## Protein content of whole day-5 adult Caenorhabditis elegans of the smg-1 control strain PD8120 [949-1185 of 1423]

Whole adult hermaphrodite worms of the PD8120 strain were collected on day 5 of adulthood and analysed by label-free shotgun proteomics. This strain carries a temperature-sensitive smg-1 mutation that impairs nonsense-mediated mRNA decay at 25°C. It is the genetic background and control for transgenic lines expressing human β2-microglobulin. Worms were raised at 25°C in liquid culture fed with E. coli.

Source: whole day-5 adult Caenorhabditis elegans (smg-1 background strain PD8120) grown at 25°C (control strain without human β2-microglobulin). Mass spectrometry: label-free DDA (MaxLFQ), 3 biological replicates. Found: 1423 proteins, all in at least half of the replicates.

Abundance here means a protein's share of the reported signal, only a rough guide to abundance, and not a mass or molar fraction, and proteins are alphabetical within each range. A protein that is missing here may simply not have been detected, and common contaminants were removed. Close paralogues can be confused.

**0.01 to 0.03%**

| symbol | accession | protein name |
| --- | --- | --- |
| aagr-2 | Q21750 | P-type domain-containing protein |
| AC3.5 | Q17405 | Aminopeptidase-like protein AC3.5 |
| acs-19 | Q18496 | Acetyl-coenzyme A synthetase |
| agxt-1 | Q94055 | Serine--pyruvate aminotransferase |
| alh-4 | A0A486WWU7 | Aldehyde dehydrogenase |
| amph-1 | Q21004 | Amphiphysin |
| apb-1 | Q9N4F3 | AP complex subunit beta |
| apg-1 | Q8WQB3 | AP-1 complex subunit gamma |
| argk-1 | O45518 | arginine kinase |
| arrd-25 | Q17624 | Arrestin C-terminal-like domain-containing protein |
| arx-2 | P53489 | Actin-related protein 2 |
| arx-4 | Q8WTM6 | Probable actin-related protein 2/3 complex subunit 2 |
| asp-13 | Q22972 | Peptidase A1 domain-containing protein |
| atln-1 | Q9BMU4 | GB1/RHD3-type G domain-containing protein |
| atn-1 | Q23158 | Alpha-actinin, sarcomeric |
| atp-4 | O16517 | ATP synthase-coupling factor 6, mitochondrial |
| atx-2 | G5ED29 | Ataxin-2 homolog |
| B0228.7 | Q09438 | S-methyl-5'-thioadenosine phosphorylase |
| C05C10.3 | Q09450 | Probable succinyl-CoA:3-ketoacid coenzyme A transferase, mitochondrial |
| C05D9.3 | Q9GYK2 | Uncharacterized integrin beta-like protein C05D9.3 |
| C23H3.2 | H2KYX4 | DUF3810 domain-containing protein |
| cap-2 | P34686 | F-actin-capping protein subunit beta |
| cav-1 | Q94051 | Caveolin-1 |
| cbs-1 | G5EFH8 | Cystathionine beta-synthase cbs-1 |
| ccdc-47 | Q23382 | PAT complex subunit CCDC47 |
| ccg-1 | Q9NA39 | Conserved Cysteine/Glycine domain protein |
| cdc-37 | O02108 | Probable Hsp90 co-chaperone cdc37 |
| cec-1 | P34618 | Chromo domain-containing protein cec-1 |
| CELE_F21C10.10 | Q19660 | 3-hydroxyacyl-CoA dehydrogenase NAD binding domain-containing protein |
| CELE_F25E2.2 | G4SF79 | Abnormal cell migration protein 18-like fibronectin type I domain-containing protein |
| CELE_F32D8.12 | Q8I4K2 | D-lactate dehydrogenase (cytochrome) |
| CELE_F54D5.3 | Q20769 | NIM-2 protein |
| CELE_T04A11.1 | G5EG50 | Phenazine biosynthesis-like domain-containing protein |
| CELE_W01F3.2 | O62390 | Uncharacterized protein |
| CELE_Y42H9AR.1 | Q9N3Y1 | PDZ GRASP-type domain-containing protein |
| CELE_Y47G6A.21 | Q9BL81 | DeHydrogenases, Short chain |
| CELE_Y53H1B.2 | G5EDV7 | Slit-like 3 protein |
| CELE_Y55F3AM.13 | Q9N362 | FH2 domain-containing protein |
| CELE_Y71G12B.10 | Q95XN1 | hydroxymethylglutaryl-CoA lyase |
| CELE_Y82E9BR.14 | Q9BKS2 | Glycolipid transfer protein domain-containing protein |
| CELE_ZK1307.8 | G5EC87 | Glucosidase 2 subunit beta |
| cest-25 | Q9BL43 | Carboxylesterase type B domain-containing protein |
| cle-1 | G5EGA4 | Fibronectin type-III domain-containing protein |
| clp-1 | P34308 | Calpain clp-1 |
| cnx-1 | P34652 | Calnexin |
| copz-1 | O17901 | Probable coatomer subunit zeta |
| cth-1 | O45391 | cystathionine gamma-lyase |
| dbn-1 | Q9XUT0 | DreBriN 1/DreBriN-like (Where Drebrin is from Developmentally REgulated BRaIN protein) family homolog |
| deb-1 | P19826 | Vinculin |
| decr-1.1 | Q93761 | Uncharacterized oxidoreductase F53C11.3 |
| dhs-11 | A0A163UT65 | (3R)-3-hydroxyacyl-CoA dehydrogenase |
| dhs-21 | Q21929 | L-xylulose reductase |
| dhs-30 | Q65ZI3 | Rhodanese domain-containing protein |
| dli-1 | G5ED34 | Dynein light intermediate chain |
| dnj-29 | Q9U1V9 | J domain-containing protein |
| ebp-3 | Q9GRZ0 | EB1 C-terminal domain-containing protein |
| egl-30 | G5EGU1 | Guanine nucleotide-binding protein subunit alpha |
| egl-4 | O76360 | cGMP-dependent protein kinase egl-4 |
| eif-2A | Q19052 | Eukaryotic translation initiation factor 2A |
| eif-3.H | O01974 | Eukaryotic translation initiation factor 3 subunit H |
| eif-3.L | Q95QW0 | Eukaryotic translation initiation factor 3 subunit L |
| emb-9 | P17139 | Collagen alpha-1(IV) chain |
| F08B12.4 | Q19191 | Uncharacterized protein F08B12.4 |
| F26H9.5 | P91856 | Probable phosphoserine aminotransferase |
| F37H8.5 | O17861 | GILT-like protein F37H8.5 |
| F54D5.7 | Q20772 | Probable glutaryl-CoA dehydrogenase, mitochondrial |
| fars-2 | G5ECI8 | phenylalanine--tRNA ligase |
| fln-2 | D0VWL6 | Calponin-homology (CH) domain-containing protein |
| gale-1 | Q564Q1 | UDP-glucose 4-epimerase |
| glrx-21 | Q9N4P2 | Glutaredoxin domain-containing protein |
| glrx-3 | H2KZJ5 | Glutaredoxin 3 |
| glrx-5 | Q9XTU9 | Glutaredoxin-related protein 5, mitochondrial |
| gly-8 | O45293 | Probable N-acetylgalactosaminyltransferase 8 |
| got-2.1 | O01804 | Aspartate aminotransferase |
| gsk-3 | Q9U2Q9 | Glycogen synthase kinase-3 |
| gyf-1 | Q09237 | GYF domain-containing protein gyf-1 |
| haao-1 | Q19341 | 3-hydroxyanthranilate 3,4-dioxygenase |
| haf-9 | O44897 | ABC-type antigen peptide transporter |
| hars-1 | P34183 | Histidine--tRNA ligase |
| hda-1 | O17695 | Histone deacetylase 1 |
| heh-1 | O17271 | Putative protein heh-1 |
| hrpk-1 | P91277 | Heterogeneous nuclear ribonucleoprotein K homolog |
| hsp-16.2 | P06582 | Heat shock protein hsp-16.2 |
| hsp-17 | Q20660 | SHSP domain-containing protein |
| ifb-2 | Q19286 | Intermediate filament protein ifb-2 |
| ile-1 | G5EDE8 | ERGIC-53-like protein |
| imb-1 | Q9BIB8 | Importin N-terminal domain-containing protein |
| inos-1 | G5ED01 | Inositol-3-phosphate synthase |
| kin-19 | P42168 | Casein kinase I isoform alpha |
| lcmt-1 | P46554 | Leucine carboxyl methyltransferase 1 |
| let-721 | Q11190 | Electron transfer flavoprotein-ubiquinone oxidoreductase, mitochondrial |
| lpd-5 | Q9N4L8 | NADH dehydrogenase [ubiquinone] iron-sulfur protein 4, mitochondrial |
| lsm-3 | Q9U1W8 | U6 snRNA-associated Sm-like protein LSm3 |
| mcm-2 | Q9XXI9 | DNA helicase |
| mma-1 | Q17974 | Leucine-rich PPR motif-containing protein, mitochondrial |
| mog-2 | Q9BLB6 | Probable U2 small nuclear ribonucleoprotein A' |
| mrpl-12 | O18180 | Mitochondrial Ribosomal Protein, Large |
| mrpl-44 | P34384 | Large ribosomal subunit protein mL44 |
| ndub-7 | P90789 | NADH dehydrogenase [ubiquinone] 1 beta subcomplex subunit 7 |
| nduf-7 | Q94360 | Probable NADH dehydrogenase [ubiquinone] iron-sulfur protein 7, mitochondrial |
| nduf-9 | Q9N3H3 | NADH dehydrogenase [ubiquinone] 1 alpha subcomplex subunit 9, mitochondrial |
| nex-2 | Q27512 | Annexin |
| nfs-1 | O61741 | cysteine desulfurase |
| nid-1 | Q93791 | Nidogen |
| npa-1 | G5EF32 | Nematode polyprotein allergen related, post-translationnally cleaved, the diverse 14.5 kDa cleavage products bind lipids and retinol (164.6 kD) (Npa-1) |
| nspg-9 | O17954 | DUF19 domain-containing protein |
| nsun-1 | Q9TYV5 | 26S rRNA (cytosine-C(5))-methyltransferase nsun-1 |
| ntfc-1 | Q95X21 | Cytosolic purine 5'-nucleotidase |
| nubp-1 | Q93459 | Cytosolic Fe-S cluster assembly factor NUBP1 homolog |
| nuo-2 | Q86NC2 | NADH dehydrogenase [ubiquinone] iron-sulfur protein 3, mitochondrial |
| ostd-1 | P91390 | Dolichyl-diphosphooligosaccharide--protein glycosyltransferase subunit 2 |
| oxy-5 | A7DT45 | Uncharacterized protein |
| pgl-3 | G5EBV6 | Guanyl-specific ribonuclease pgl-3 |
| pod-2 | H2L0M0 | Acetyl-CoA carboxylase |
| ppw-1 | Q86NJ8 | Piwi-like protein |
| prdh-1 | O45228 | Proline dehydrogenase 1, mitochondrial |
| prdx-6 | Q8MXT1 | Thioredoxin domain-containing protein |
| prp-19 | Q10051 | Pre-mRNA-processing factor 19 |
| prp-21 | G5ECL3 | Pre-RNA processing 21 |
| rab-8 | G5EFC1 | Rab8 |
| rhi-1 | Q20496 | Probable rho GDP-dissociation inhibitor |
| rpl-11.2 | Q19162 | Large ribosomal subunit protein uL5B |
| sao-1 | C6KRN1 | Suppressor of aph-1 |
| sdhb-1 | Q09545 | Succinate dehydrogenase [ubiquinone] iron-sulfur subunit, mitochondrial |
| skpo-1 | Q20616 | Peroxidase skpo-1 |
| snr-6 | Q9XTU6 | Probable small nuclear ribonucleoprotein E |
| snx-3 | Q9XW41 | Sorting nexin-3 |
| spr-2 | Q18240 | Suppressor of presenilin-2 |
| srpa-72 | P91240 | Signal recognition particle subunit SRP72 |
| srrt-1 | Q966L5 | Serrate RNA effector molecule homolog |
| stdh-1/stdh-2 | Q17703 | Putative steroid dehydrogenase 1 |
| T26C12.1 | O61856 | 2-hydroxyacyl-CoA lyase 2 |
| taap-1 | Q21525 | TAil-Anchored Protein |
| tdo-2 | Q09474 | Tryptophan 2,3-dioxygenase |
| tiar-1 | Q95QV8 | Cytotoxic granule-associated RNA binding protein tiar-1 |
| tmyb-1 | Q95QX5 | TOM1-like protein 2 |
| tomm-20 | Q19766 | Mitochondrial import receptor subunit TOM20 homolog |
| trap-3 | Q95XS1 | Translocon-associated protein subunit gamma |
| tth-1 | O17389 | Thymosin beta |
| txl-1 | G5EES9 | Thioredoxin-like protein |
| ubc-9 | Q95017 | SUMO-conjugating enzyme UBC9 |
| ucr-2.3 | Q9TZ33 | Peptidase M16 N-terminal domain-containing protein |
| ufd-3 | G5EES6 | Ubiquitin fusion degradation protein 3 homolog |
| ule-1 | O01780 | Chitin-binding type-2 domain-containing protein |
| unc-112 | Q18685 | Protein unc-112 |
| unc-43 | O62305 | Calcium/calmodulin-dependent protein kinase type II |
| unc-52 | Q06561 | Basement membrane proteoglycan |
| unc-78 | Q11176 | Actin-interacting protein 1 |
| usp-4 | V6CJY2 | Ubiquitin carboxyl-terminal hydrolase |
| vbh-1 | Q65XX1 | RNA helicase |
| vem-1 | Q7YZW5 | Protein vem-1 |
| vps-32.1 | Q18886 | Charged multivesicular body protein 4b |
| wago-1 | Q21770 | Argonaute protein wago-1 |
| Y54F10AM.8 | Q9BL07 | Putative phospholipase B-like 3 |
| y62h9a.3 | Q9XWT5 | Candidate secreted effector protein |
| Y92H12BR.3 | Q9BPN8 | Uncharacterized protein Y92H12BR.3 |
| ZC412.3 | Q23307 | Uncharacterized protein ZC412.3 |
| zig-11 | Q9BPN5 | Ig-like domain-containing protein |
| ZK1307.1 | Q09359 | Uncharacterized protein ZK1307.1 |
| ztf-7 | Q20448 | Zinc finger protein ztf-7 |

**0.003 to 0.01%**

| gene name | protein id | protein name |
| --- | --- | --- |
| abts-1 | B3WFV9 | Anion exchange protein |
| asb-1 | Q20053 | ATP synthase F(0) complex subunit B1, mitochondrial |
| atad-3 | Q20748 | ATPase family AAA domain-containing protein 3 |
| atg-4.1 | K8ESC5 | Cysteine protease atg-4.1 |
| bag-1 | O44739 | BAG family molecular chaperone regulator 1 |
| bub-3 | Q9XWH0 | Mitotic checkpoint protein bub-3 |
| C01B10.3 | Q17543 | Endonuclease/exonuclease/phosphatase family protein |
| C02D5.4 | D7SFI3 | Glutathione S-transferase omega |
| C14B9.2 | P34329 | Probable protein disulfide-isomerase A4 |
| cbl-1 | O02215 | plant cystathionine gamma-synthase |
| CELE_F32A11.1 | O62198 | Mitochondrial import inner membrane translocase subunit Tim21 |
| CELE_F35E12.10 | O02362 | CUB-like domain-containing protein |
| CELE_F40A3.6 | O16266 | Uncharacterized protein |
| CELE_F41G3.6 | Q20287 | DUF2013 domain-containing protein |
| CELE_F42C5.9 | Q20329 | PH domain-containing protein |
| CELE_F52E1.14 | Q2PJ97 | ZP domain-containing protein |
| CELE_F56A8.3 | Q95ZS5 | Disease resistance R13L4/SHOC-2-like LRR domain-containing protein |
| CELE_R12C12.5 | Q21959 | Charged multivesicular body protein 4b |
| CELE_Y53G8AR.6 | Q9N3G0 | SAP domain-containing protein |
| CELE_Y58A7A.1 | D6RYD3 | Copper transport protein |
| cht-1 | Q11174 | Probable endochitinase |
| clik-3 | O61848 | CaLponIn-liKe proteins |
| clp-4 | Q8IAA9 | Calpain clp-4 |
| dhs-25 | Q19246 | (3R)-3-hydroxyacyl-CoA dehydrogenase |
| dhs-3 | A5JYX5 | Protein dhs-3 |
| dss-1 | Q95Y72 | Probable 26S proteasome complex subunit dss-1 |
| gas-1 | Q93873 | Probable NADH dehydrogenase [ubiquinone] iron-sulfur protein 2, mitochondrial |
| gcp-2.1 | P91406 | Glutamate carboxypeptidase 2 homolog |
| gfat-2 | Q19699 | glutamine--fructose-6-phosphate transaminase (isomerizing) |
| gldi-2 | Q7JP80 | EGF-like domain-containing protein |
| gst-27 | Q9NAB3 | glutathione transferase |
| him-4 | G5EG33 | Hemicentin |
| hipr-1 | Q02328 | Huntington interacting protein related 1 |
| hpo-29 | Q8WTL6 | N-alpha-acetyltransferase 16, NatA auxiliary subunit |
| lmtr-5 | O17268 | Late endosomal/lysosomal adaptor and MAPK and MTOR activator 5 |
| lsm-5 | O18694 | U6 snRNA-associated Sm-like protein LSm5 |
| lsm-7 | Q23543 | U6 snRNA-associated Sm-like protein LSm7 |
| ltah-1.1 | G5EFT4 | Aminopeptidase ltah-1.1 |
| lys-7 | O16202 | Lysozyme-like protein 7 |
| math-33 | Q7JKC3 | Ubiquitin carboxyl-terminal hydrolase 7 |
| mpst-1 | O17730 | Putative thiosulfate sulfurtransferase mpst-1 |
| ndub-8 | Q9XWJ5 | NADH dehydrogenase [ubiquinone] 1 beta subcomplex subunit 8, mitochondrial |
| ned-8 | Q93725 | Ubiquitin-like protein NEDD8 |
| npp-21 | A0A486WX27 | TPR_MLP1_2 domain-containing protein |
| pfd-5 | Q21993 | Probable prefoldin subunit 5 |
| plst-1 | U4PMA7 | Calponin-homology (CH) domain-containing protein |
| ppm-2 | P49596 | Probable protein phosphatase 2C T23F11.1 |
| prp-8 | P34369 | Pre-mRNA-splicing factor 8 homolog |
| pyr-1 | Q18990 | Multifunctional protein pyr-1 |
| rab-18 | Q8MXS1 | Ras-related protein Rab-18 |
| rab-5 | P91857 | small monomeric GTPase |
| rml-4 | Q17556 | dTDP-D-glucose 4,6-dehydratase |
| rnr-2 | P42170 | Ribonucleoside-diphosphate reductase small chain |
| rpa-2 | Q95Y97 | Replication protein A C-terminal domain-containing protein |
| rpb-5 | Q9N5K2 | DNA-directed RNA polymerases I, II, and III subunit RPABC1 |
| rsp-2 | Q23120 | Probable splicing factor, arginine/serine-rich 2 |
| sec-61 | O18239 |  |
| snap-29 | P83351 | Soluble NSF attachment protein 29 |
| strl-1 | O17883 | Steroidogenic acute regulatory-like protein 1 |
| sup-46 | Q9XVS2 | RRM domain-containing protein |
| swsn-1 | H8ESF3 | SWI/SNF complex subunit SMARCC2 |
| T03F6.3 | Q9XVJ2 | Glucosamine-6-phosphate deaminase |
| tag-123 | O17388 | Transmembrane 9 superfamily member |
| teg-4 | O44985 | Splicing factor 3B subunit 3 |
| tps-1 | Q7YZT6 | Alpha,alpha-trehalose-phosphate synthase [UDP-forming] 1 |
| tsfm-1 | Q20819 | Elongation factor Ts, mitochondrial |
| ttn-1 | G4SLH0 | Titin homolog |
| tyms-1 | Q9N588 | Thymidylate synthase |
| ubc-20 | Q9TZ69 | UBC core domain-containing protein |
| ubc-7 | P34477 | Probable ubiquitin-conjugating enzyme E2 7 |
| umps-1 | G5EDZ2 | Uridine 5'-monophosphate synthase |
| vha-5 | G5EEK9 | V-type proton ATPase 116 kDa subunit a 2 |
| vps-36 | Q19519 | Vacuolar protein-sorting-associated protein 36 |
| vps-4 | Q9BL83 | vesicle-fusing ATPase |
| wago-4 | O62275 | Argonaute protein wago-4 |
| ZK550.6 | O62515 | Probable phytanoyl-CoA dioxygenase |
| zyg-9 | G5EEM5 | Zygote defective protein 9 |